## RL37A – 60S ribosomal protein L37a, Salmo salar

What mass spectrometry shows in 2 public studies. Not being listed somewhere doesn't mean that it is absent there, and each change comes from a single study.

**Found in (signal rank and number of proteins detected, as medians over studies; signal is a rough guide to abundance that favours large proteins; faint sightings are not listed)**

* pituitary gland — rank 1200 of 9400 (1 study)
* skin mucus — rank 400 of 860 (1 study)
* telencephalon — rank 4500 of 9700 (1 study)
* optic tectum — rank 6200 of 9400 (1 study)